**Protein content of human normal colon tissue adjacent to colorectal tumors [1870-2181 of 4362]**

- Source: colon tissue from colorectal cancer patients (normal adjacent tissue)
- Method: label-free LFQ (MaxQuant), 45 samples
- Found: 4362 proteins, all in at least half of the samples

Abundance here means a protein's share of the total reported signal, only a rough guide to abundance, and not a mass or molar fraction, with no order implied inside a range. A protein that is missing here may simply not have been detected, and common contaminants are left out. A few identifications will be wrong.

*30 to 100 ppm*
Gene	Protein id	Protein name
AARS2	Q5JTZ9	Alanine--tRNA ligase, mitochondrial
AASDHPPT	Q9NRN7	L-aminoadipate-semialdehyde dehydrogenase-phosphopantetheinyl transferase
ABCD3	P28288	ATP-binding cassette sub-family D member 3
ABCF1	Q8NE71	ATP-binding cassette sub-family F member 1
ABI1	Q8IZP0	Abl interactor 1
ABI3BP	Q7Z7G0	Target of Nesh-SH3
ACAD10	Q6JQN1	Acyl-CoA dehydrogenase family member 10
ACOT7	O00154	Cytosolic acyl coenzyme A thioester hydrolase
ACSL4	O60488	Long-chain-fatty-acid--CoA ligase 4
AGK	Q53H12	Acylglycerol kinase, mitochondrial
AGL	P35573	Glycogen debranching enzyme
AGPS	O00116	Alkyldihydroxyacetonephosphate synthase, peroxisomal
AHCYL2	Q96HN2	Adenosylhomocysteinase 3
AIF1	P55008	Allograft inflammatory factor 1
ALDH16A1	Q8IZ83	Aldehyde dehydrogenase family 16 member A1
ALDH5A1	P51649	Succinate-semialdehyde dehydrogenase, mitochondrial
ALG2	Q9H553	Alpha-1,3/1,6-mannosyltransferase ALG2
AP1M2	Q9Y6Q5	AP-1 complex subunit mu-2
AP3D1	O14617	AP-3 complex subunit delta-1
APOC2	P02655	Apolipoprotein C-II
APOOL	Q6UXV4	MICOS complex subunit MIC27
APPL1	Q9UKG1	DCC-interacting protein 13-alpha
ARFGEF1	Q9Y6D6	Brefeldin A-inhibited guanine nucleotide-exchange protein 1
ARHGEF2	Q92974	Rho guanine nucleotide exchange factor 2
ARRB1	P49407	Beta-arrestin-1
ATP6V0A1	Q93050	V-type proton ATPase 116 kDa subunit a 1
ATP6V1E1	P36543	V-type proton ATPase subunit E 1
ATP6V1H	Q9UI12	V-type proton ATPase subunit H
BAX	Q07812	Apoptosis regulator BAX
BLVRA	P53004	Biliverdin reductase A
BST2	Q10589	Bone marrow stromal antigen 2
CA4	P22748	Carbonic anhydrase 4
CARHSP1	Q9Y2V2	Calcium-regulated heat-stable protein 1
CARM1	Q86X55	Histone-arginine methyltransferase CARM1
CASP1	P29466	Caspase-1
CASP7	P55210	Caspase-7
CBR4	Q8N4T8	3-oxoacyl-[acyl-carrier-protein] reductase
CD14	P08571	Monocyte differentiation antigen CD14
CD46	P15529	Membrane cofactor protein
CD5L	O43866	CD5 antigen-like
CDC42BPB	Q9Y5S2	Serine/threonine-protein kinase MRCK beta
CDK1	P06493	Cyclin-dependent kinase 1
CDK5RAP3	Q96JB5	CDK5 regulatory subunit-associated protein 3
CHCHD2/CHCHD2P9	Q9Y6H1	Coiled-coil-helix-coiled-coil-helix domain-containing protein 2
CHMP1A	Q9HD42	Charged multivesicular body protein 1a
CHORDC1	Q9UHD1	Cysteine and histidine-rich domain-containing protein 1
CLPB	Q9H078	Mitochondrial disaggregase
CNNM4	Q6P4Q7	Metal transporter CNNM4
COL12A1	Q99715	Collagen alpha-1(XII) chain
COL15A1	P39059	Collagen alpha-1(XV) chain
COQ8A	Q8NI60	Atypical kinase COQ8A, mitochondrial
CORO7	P57737	Coronin-7
CPSF7	Q8N684	Cleavage and polyadenylation specificity factor subunit 7
CPVL	Q9H3G5	Probable serine carboxypeptidase CPVL
CRIP2	P52943	Cysteine-rich protein 2
CRKL	P46109	Crk-like protein
CSDE1	O75534	Cold shock domain-containing protein E1
CSK	P41240	Tyrosine-protein kinase CSK
CTBP2	P56545	C-terminal-binding protein 2
CTH	P32929	Cystathionine gamma-lyase
CTSH	P09668	Pro-cathepsin H
CUL4A	Q13619	Cullin-4A
CYB5R1	Q9UHQ9	NADH-cytochrome b5 reductase 1
CYBA	P13498	Cytochrome b-245 light chain
CYFIP2	Q96F07	Cytoplasmic FMR1-interacting protein 2
CYGB	Q8WWM9	Cytoglobin
DAB2	P98082	Disabled homolog 2
DARS2	Q6PI48	Aspartate--tRNA ligase, mitochondrial
DBT	P11182	Lipoamide acyltransferase component of branched-chain alpha-keto acid dehydrogenase complex, mitochondrial
DCPS	Q96C86	m7GpppX diphosphatase
DDR1	Q08345	Epithelial discoidin domain-containing receptor 1
DDRGK1	Q96HY6	DDRGK domain-containing protein 1
DDX39A	O00148	ATP-dependent RNA helicase DDX39A
DECR2	Q9NUI1	Peroxisomal 2,4-dienoyl-CoA reductase [(3E)-enoyl-CoA-producing]
DHRS4/DHRS4L2	Q9BTZ2	Dehydrogenase/reductase SDR family member 4
DHX16	O60231	Pre-mRNA-splicing factor ATP-dependent RNA helicase DHX16
DIAPH1	O60610	Protein diaphanous homolog 1
DLG1	Q12959	Disks large homolog 1
DMD	P11532	Dystrophin
DNAJC13	O75165	DnaJ homolog subfamily C member 13
DNAJC3	Q13217	DnaJ homolog subfamily C member 3
DNAJC5	Q9H3Z4	DnaJ homolog subfamily C member 5
DNM1L	O00429	Dynamin-1-like protein
DOCK8	Q8NF50	Dedicator of cytokinesis protein 8
DPYD	Q12882	Dihydropyrimidine dehydrogenase [NADP(+)]
DTYMK	P23919	Thymidylate kinase
EHBP1L1	Q8N3D4	EH domain-binding protein 1-like protein 1
EHHADH	Q08426	Peroxisomal bifunctional enzyme
EIF2B1	Q14232	Translation initiation factor eIF2B subunit alpha
EIF2B2	P49770	Translation initiation factor eIF2B subunit beta
EIF5B	O60841	Eukaryotic translation initiation factor 5B
ENAH	Q8N8S7	Protein enabled homolog
EPHB2	P29323	Ephrin type-B receptor 2
EPS15L1	Q9UBC2	Epidermal growth factor receptor substrate 15-like 1
ESYT2	A0FGR8	Extended synaptotagmin-2
FAH	P16930	Fumarylacetoacetase
FAM114A1	Q8IWE2	Protein NOXP20
FAS	P25445	Tumor necrosis factor receptor superfamily member 6
FBLN2	P98095	Fibulin-2
FCHO2	Q0JRZ9	F-BAR domain only protein 2
FDXR	P22570	NADPH:adrenodoxin oxidoreductase, mitochondrial
FEN1	P39748	Flap endonuclease 1
FMOD	Q06828	Fibromodulin
FNBP1	Q96RU3	Formin-binding protein 1
FUNDC2	Q9BWH2	FUN14 domain-containing protein 2
G3BP2	Q9UN86	Ras GTPase-activating protein-binding protein 2
GABARAPL2	P60520	Gamma-aminobutyric acid receptor-associated protein-like 2
GALNT2	Q10471	Polypeptide N-acetylgalactosaminyltransferase 2
GBE1	Q04446	1,4-alpha-glucan-branching enzyme
GBF1	Q92538	Golgi-specific brefeldin A-resistance guanine nucleotide exchange factor 1
GBP2	P32456	Guanylate-binding protein 2
GCG	P01275	Pro-glucagon
GDPD3	Q7L5L3	Lysophospholipase D GDPD3
GET3	O43681	ATPase GET3
GFM1	Q96RP9	Elongation factor G, mitochondrial
GIPC1	O14908	PDZ domain-containing protein GIPC1
GIT1	Q9Y2X7	ARF GTPase-activating protein GIT1
GMPS	P49915	GMP synthase [glutamine-hydrolyzing]
GNAO1	P09471	Guanine nucleotide-binding protein G(o) subunit alpha
GNAQ	P50148	Guanine nucleotide-binding protein G(q) subunit alpha
GNE	Q9Y223	Bifunctional UDP-N-acetylglucosamine 2-epimerase/N-acetylmannosamine kinase
GNG7	O60262	Guanine nucleotide-binding protein G(I)/G(S)/G(O) subunit gamma-7
GPX4	P36969	Phospholipid hydroperoxide glutathione peroxidase GPX4
GRIPAP1	Q4V328	GRIP1-associated protein 1
GRPEL1	Q9HAV7	GrpE protein homolog 1, mitochondrial
HARS2	P49590	Histidine--tRNA ligase, mitochondrial
HEATR1	Q9H583	HEAT repeat-containing protein 1
HEPH	Q9BQS7	Hephaestin
HIGD1A/HIGD1C	Q9Y241	HIG1 domain family member 1A, mitochondrial
HLA-DPA1	P20036	HLA class II histocompatibility antigen, DP alpha 1 chain
HOOK1	Q9UJC3	Protein Hook homolog 1
HPCAL1	P37235	Hippocalcin-like protein 1
HS1BP3	Q53T59	HCLS1-binding protein 3
IGLV3-25	P01717	Immunoglobulin lambda variable 3-25
IPO7	O95373	Importin-7
IREB2	P48200	Iron-responsive element-binding protein 2
ITGA3	P26006	Integrin alpha-3
ITGA5	P08648	Integrin alpha-5
ITPA	Q9BY32	Inosine triphosphate pyrophosphatase
KANK2	Q63ZY3	KN motif and ankyrin repeat domain-containing protein 2
KGD4	P82909	Alpha-ketoglutarate dehydrogenase component 4
KIAA2013	Q8IYS2	Uncharacterized protein KIAA2013
LACTB2	Q53H82	Endoribonuclease LACTB2
LANCL1	O43813	Glutathione S-transferase LANCL1
LDHD	Q86WU2	Probable D-lactate dehydrogenase, mitochondrial
LEMD2	Q8NC56	LEM domain-containing protein 2
LPCAT2	Q7L5N7	Lysophosphatidylcholine acyltransferase 2
LSM3	P62310	U6 snRNA-associated Sm-like protein LSm3
LSM6	P62312	U6 snRNA-associated Sm-like protein LSm6
LSM8	O95777	U6 snRNA-associated Sm-like protein LSm8
LYPLAL1	Q5VWZ2	Lysophospholipase-like protein 1
MAGT1	Q9H0U3	Dolichyl-diphosphooligosaccharide--protein glycosyltransferase subunit MAGT1
MAN2B1	O00754	Lysosomal alpha-mannosidase
MAP1B	P46821	Microtubule-associated protein 1B
MAP2K2	P36507	Dual specificity mitogen-activated protein kinase kinase 2
MAPK14	Q16539	Mitogen-activated protein kinase 14
MCAT	Q8IVS2	Malonyl-CoA-acyl carrier protein transacylase, mitochondrial
MCCC1	Q96RQ3	Methylcrotonoyl-CoA carboxylase subunit alpha, mitochondrial
MCTS1	Q9ULC4	Malignant T-cell-amplified sequence 1
MFAP4	P55083	Microfibril-associated glycoprotein 4
MGLL	Q99685	Monoglyceride lipase
MISP	Q8IVT2	Mitotic interactor and substrate of PLK1
MMUT	P22033	Methylmalonyl-CoA mutase, mitochondrial
MPRIP	Q6WCQ1	Myosin phosphatase Rho-interacting protein
MRPL37	Q9BZE1	Large ribosomal subunit protein mL37
MRPL49	Q13405	Large ribosomal subunit protein mL49
MT-CO1	P00395	Cytochrome c oxidase subunit 1
MTA2	O94776	Metastasis-associated protein MTA2
MTREX	P42285	Exosome RNA helicase MTR4
MTX1	Q13505	Metaxin-1
MYCBP	Q99417	c-Myc-binding protein
MYO18A	Q92614	Unconventional myosin-XVIIIa
NAA15	Q9BXJ9	N-alpha-acetyltransferase 15, NatA auxiliary subunit
NCLN	Q969V3	BOS complex subunit NCLN
NDUFA3	O95167	NADH dehydrogenase [ubiquinone] 1 alpha subcomplex subunit 3
NEDD8	Q15843	Ubiquitin-like protein NEDD8
NES	P48681	Nestin
NIBAN1	Q9BZQ8	Protein Niban 1
NOMO2/NOMO3	Q5JPE7	BOS complex subunit NOMO2
NPTN	Q9Y639	Neuroplastin
NUP133	Q8WUM0	Nuclear pore complex protein Nup133
OARD1	Q9Y530	ADP-ribose glycohydrolase OARD1
OAT	P04181	Ornithine aminotransferase, mitochondrial
OXA1L	Q15070	Mitochondrial inner membrane protein OXA1L
OXR1	Q8N573	Oxidation resistance protein 1
PABPC4	Q13310	Polyadenylate-binding protein 4
PAK2	Q13177	Serine/threonine-protein kinase PAK 2
PDE12	Q6L8Q7	2',5'-phosphodiesterase 12
PDHX	O00330	Pyruvate dehydrogenase protein X component, mitochondrial
PFDN2	Q9UHV9	Prefoldin subunit 2
PFDN6	O15212	Prefoldin subunit 6
PGAM5	Q96HS1	Serine/threonine-protein phosphatase PGAM5, mitochondrial
PGLYRP2	Q96PD5	N-acetylmuramoyl-L-alanine amidase
PGM3	O95394	Phosphoacetylglucosamine mutase
PIP4K2A	P48426	Phosphatidylinositol 5-phosphate 4-kinase type-2 alpha
PKP3	Q9Y446	Plakophilin-3
PLCB3	Q01970	1-phosphatidylinositol 4,5-bisphosphate phosphodiesterase beta-3
PMPCA	Q10713	Mitochondrial-processing peptidase subunit alpha
PMPCB	O75439	Mitochondrial-processing peptidase subunit beta
PNN	Q9H307	Pinin
PNPO	Q9NVS9	Pyridoxine-5'-phosphate oxidase
POFUT1	Q9H488	GDP-fucose protein O-fucosyltransferase 1
POLR2B	P30876	DNA-directed RNA polymerase II subunit RPB2
POLR2H	P52434	DNA-directed RNA polymerases I, II, and III subunit RPABC3
PPCS	Q9HAB8	Phosphopantothenate--cysteine ligase
PPIH	O43447	Peptidyl-prolyl cis-trans isomerase H
PPM1B	O75688	Protein phosphatase 1B
PPP1CC	P36873	Serine/threonine-protein phosphatase PP1-gamma catalytic subunit
PPP6C	O00743	Serine/threonine-protein phosphatase 6 catalytic subunit
PPWD1	Q96BP3	Peptidylprolyl isomerase domain and WD repeat-containing protein 1
PRPF31	Q8WWY3	U4/U6 small nuclear ribonucleoprotein Prp31
PRPS1	P60891	Ribose-phosphate pyrophosphokinase 1
PSMB5	P28074	Proteasome subunit beta type-5
PSMD10	O75832	26S proteasome non-ATPase regulatory subunit 10
PSMD13	Q9UNM6	26S proteasome non-ATPase regulatory subunit 13
PSMD4	P55036	26S proteasome non-ATPase regulatory subunit 4
PSMD8	P48556	26S proteasome non-ATPase regulatory subunit 8
PSMF1	Q92530	Proteasome inhibitor PI31 subunit
PSMG2	Q969U7	Proteasome assembly chaperone 2
PTP4A2	Q12974	Protein tyrosine phosphatase type IVA 2
PTPN23	Q9H3S7	Tyrosine-protein phosphatase non-receptor type 23
PTRHD1	Q6GMV3	Putative peptidyl-tRNA hydrolase PTRHD1
QPRT	Q15274	Nicotinate-nucleotide pyrophosphorylase [carboxylating]
RAB35	Q15286	Ras-related protein Rab-35
RAB8B	Q92930	Ras-related protein Rab-8B
RAE1	P78406	mRNA export factor RAE1
RAP2B	P61225	Ras-related protein Rap-2b
RBBP7	Q16576	Histone-binding protein RBBP7
RBM39	Q14498	RNA-binding protein 39
RBM47	A0AV96	RNA-binding protein 47
RCC1	P18754	Regulator of chromosome condensation
RCC2	Q9P258	Protein RCC2
RDH11	Q8TC12	Retinol dehydrogenase 11
RDX	P35241	Radixin
RECQL	P46063	ATP-dependent DNA helicase Q1
RGS10	O43665	Regulator of G-protein signaling 10
RPA1	P27694	Replication protein A 70 kDa DNA-binding subunit
RPIA	P49247	Ribose-5-phosphate isomerase
RPL26L1	Q9UNX3	Ribosomal protein uL24-like
RPS29	P62273	Small ribosomal subunit protein uS14
RPS6KA3	P51812	Ribosomal protein S6 kinase alpha-3
SAA4	P35542	Serum amyloid A-4 protein
SCCPDH	Q8NBX0	Saccharopine dehydrogenase-like oxidoreductase
SCGN	O76038	Secretagogin
SDF2L1	Q9HCN8	Stromal cell-derived factor 2-like protein 1
SEC11A	P67812	Signal peptidase complex catalytic subunit SEC11A
SEPTIN6	Q14141	Septin-6
SERPINA6	P08185	Corticosteroid-binding globulin
SERPINB9	P50453	Serpin B9
SF3A3	Q12874	Splicing factor 3A subunit 3
SGPL1	O95470	Sphingosine-1-phosphate lyase 1
SHMT1	P34896	Serine hydroxymethyltransferase, cytosolic
SLC16A1	P53985	Monocarboxylate transporter 1
SLC25A20	O43772	Mitochondrial carnitine/acylcarnitine carrier protein
SLC25A4	P12235	ADP/ATP translocase 1
SLC27A2	O14975	Long-chain fatty acid transport protein 2
SLC35A3	Q9Y2D2	UDP-N-acetylglucosamine transporter
SLC3A2	P08195	Amino acid transporter heavy chain SLC3A2
SLC44A1	Q8WWI5	Choline transporter-like protein 1
SLC4A4	Q9Y6R1	Electrogenic sodium bicarbonate cotransporter 1
SLK	Q9H2G2	STE20-like serine/threonine-protein kinase
SMCHD1	A6NHR9	Structural maintenance of chromosomes flexible hinge domain-containing protein 1
SMS	P52788	Spermine synthase
SNRPA	P09012	U1 small nuclear ribonucleoprotein A
SNRPB2	P08579	U2 small nuclear ribonucleoprotein B''
SNTB2	Q13425	Beta-2-syntrophin
SNX6	Q9UNH7	Sorting nexin-6
SPON1	Q9HCB6	Spondin-1
SRP54	P61011	Signal recognition particle subunit SRP54
SRP68	Q9UHB9	Signal recognition particle subunit SRP68
SRRT	Q9BXP5	Serrate RNA effector molecule homolog
SRSF10	O75494	Serine/arginine-rich splicing factor 10
SSRP1	Q08945	FACT complex subunit SSRP1
STAT5B	P51692	Signal transducer and activator of transcription 5B
SUMF2	Q8NBJ7	Inactive C-alpha-formylglycine-generating enzyme 2
SUPT16H	Q9Y5B9	FACT complex subunit SPT16
SYNJ2BP	P57105	Synaptojanin-2-binding protein
SYNPO2	Q9UMS6	Synaptopodin-2
TACC2	O95359	Transforming acidic coiled-coil-containing protein 2
TAP1	Q03518	Antigen peptide transporter 1
TBL1XR1	Q9BZK7	F-box-like/WD repeat-containing protein TBL1XR1
TDP2	O95551	Tyrosyl-DNA phosphodiesterase 2
TFRC	P02786	Transferrin receptor protein 1
THUMPD1	Q9NXG2	THUMP domain-containing protein 1
TIMM9	Q9Y5J7	Mitochondrial import inner membrane translocase subunit Tim9
TINAGL1	Q9GZM7	Tubulointerstitial nephritis antigen-like
TJP2	Q9UDY2	Tight junction protein 2
TK2	O00142	Thymidine kinase 2, mitochondrial
TMBIM6	P55061	Bax inhibitor 1
TMED5	Q9Y3A6	Transmembrane emp24 domain-containing protein 5
TMEM14C	Q9P0S9	Transmembrane protein 14C
TMEM30A	Q9NV96	Cell cycle control protein 50A
TMOD2	Q9NZR1	Tropomodulin-2
TNC	P24821	Tenascin
TOP1	P11387	DNA topoisomerase 1
TOP2B	Q02880	DNA topoisomerase 2-beta
TSFM	P43897	Elongation factor Ts, mitochondrial
TSG101	Q99816	Tumor susceptibility gene 101 protein
TUBA1C	Q9BQE3	Tubulin alpha-1C chain
TUBB3	Q13509	Tubulin beta-3 chain
UBA6	A0AVT1	Ubiquitin-like modifier-activating enzyme 6
UBTF	P17480	Nucleolar transcription factor 1
UBXN6	Q9BZV1	UBX domain-containing protein 6
UFC1	Q9Y3C8	Ubiquitin-fold modifier-conjugating enzyme 1
UGT1A6	P19224	UDP-glucuronosyltransferase 1A6
VPS28	Q9UK41	Vacuolar protein sorting-associated protein 28 homolog
VSIG2	Q96IQ7	V-set and immunoglobulin domain-containing protein 2
VTA1	Q9NP79	Vacuolar protein sorting-associated protein VTA1 homolog
WASF2	Q9Y6W5	Actin-binding protein WASF2
WDFY1	Q8IWB7	WD repeat and FYVE domain-containing protein 1
XRN1	Q8IZH2	5'-3' exoribonuclease 1
ZC3HAV1	Q7Z2W4	Zinc finger CCCH-type antiviral protein 1